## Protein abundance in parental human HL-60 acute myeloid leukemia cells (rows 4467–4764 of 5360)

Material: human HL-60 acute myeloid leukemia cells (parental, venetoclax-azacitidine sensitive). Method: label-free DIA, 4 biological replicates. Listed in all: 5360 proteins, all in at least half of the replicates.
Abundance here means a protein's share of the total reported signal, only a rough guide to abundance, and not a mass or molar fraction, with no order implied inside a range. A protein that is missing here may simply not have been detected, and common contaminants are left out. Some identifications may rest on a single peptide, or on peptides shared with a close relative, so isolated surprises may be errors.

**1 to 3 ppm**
AARSD1; ACAA2; ACACA; ACAD8; ACSF3; AEBP2; AGA; AKT1S1.
ALG9; ALKBH7; ANLN; AP1G1; AP1S1; AP3B1; ARHGEF1; ARID4B.
ARL8A; ASB3; ASL; ASXL2; ATG13; ATG3; ATG9A; ATP5F1C.
ATPAF1; B3GLCT; B4GAT1; BAZ1A; BIRC5; BMI1; BPNT2; BRD2.
BRPF1; BST2; C2orf69; CAMKMT; CAP1; CAPN15; CAPN2; CASC3.
CC2D1A; CCDC28A; CCP110; CDCA2; CDIN1; CDK17; CDK5RAP3; CELF1.
CENPK; CENPS; CENPU; CEP350; CHCHD7; CHD6; CHMP3; CHPT1.
CLASRP; COA1; CTDSP1; CWF19L2; CXCR4; CYREN; D2HGDH; DACH1.
DAP; DCAKD; DCTN6; DDRGK1; DHRS7B; DHX30; DNAJB14; DNAJB7.
DOCK8; DVL2; DXO; E2F6; ECT2; EGLN1; EIF3K; EIF4A2.
EIF4EBP2; EIF4EBP3; ERLEC1; ESYT1; EZH1; FAM117B; FAM177A1; FBXO28.
FBXO3; FEM1B; FGFR1OP2; FHIT; FIRRM; FKBP15; FLI1; FOXJ3.
FOXP1; GATAD1; GATD1; GBA1; GFAP; GGPS1; GLB1; GMPS.
GNPDA1; GRB10; GTF2H5; GTPBP2; HIGD2A; HIP1R; HIRIP3; HLA-H.
HSDL2; HUS1; IL2RG; IMPACT; IQCB1; IQGAP3; IRAK3; JADE1.
JTB; KATNAL1; KDM1B; KDM2B; KIF23; KIF2A; KLHL12; KNL1.
KRTCAP2; L3MBTL2; LARP7; LDAH; LETMD1; LMBRD1; LRR1; MADD.
MAN1B1; MAP2K4; MAP2K7; MAP3K1; MAP4K4; MAP7; MAPK8; MAU2.
MBP; MEMO1; METTL15; MMADHC; MNDA; MON1A; MRM2; MRPL43.
MRPS25; MSRA; Msrb3; MTA1; MTERF3; MYH10; NCOR1; NCR3LG1.
NDRG3; NDUFAF8; NFATC1; NFXL1; NHLRC3; NOL12; NOPCHAP1; NR2C2.
NR2F2; NUMA1; ORMDL2; PACC1; PANK3; PARP10; PDP2; PEX11B.
PGPEP1; PHF12; PHF14; PHF20; PHKB; PICK1; PIGO; PKNOX1.
PLEKHO2; PLXNA2; PMAIP1; PMM1; POGZ; PPP2R5D; PRKAB1; PTDSS1.
PTPMT1; PYCR1; PYM1; RAB28; RANGRF; RAPGEF6; RC3H1; RCCD1.
RCOR2; RGS18; RHBDD2; RHOC; RHOF; RLIG1; RNF214; RPRD2.
RTCA; RTN3; RXFP2; SAC3D1; SDCBP; SDHAF2; SEPTIN2; SERGEF.
SFT2D3; SH3BP1; SIK3; SKA3; SLC16A7; SLC25A19; SLC29A2; SLC33A1.
SLC7A6; SMAD1; SMARCB1; SNX27; SNX6; SPAG17; SPAST; SPINT1.
SPTY2D1; STAT6; STK25; STK3; STX16; SURF1; TAB1; TAF2.
TANGO6; TAOK1; TAP2; TAPT1; TBC1D10C; TBXAS1; TCF3; TCTN3.
TDP2; TENT4B; TENT5A; THOC3; TJAP1; TMEM120A; TMEM201; TMEM30A.
TMEM50B; TNFAIP3; TOMM5; TOR2A; TRADD; TRAPPC3; TRAPPC6A; TRMT61B.
TSC22D1; TSEN15; TSEN2; TTN; TUBGCP3; TUSC2; TYW3; UBE3A.
UBE4B; UIMC1; UQCC4; USF2; USP15; USP32; USP42; VPS16.
VPS37B; VRK3; WASH3P/WASH2P/WASH6P; WDR45; WDR62; WHR1; WIZ; WNK1.
XIRP2; XPA; YDJC; YLPM1; ZDHHC17; ZNF106; ZNF281; ZNF639.
ZNF800; ZNFX1.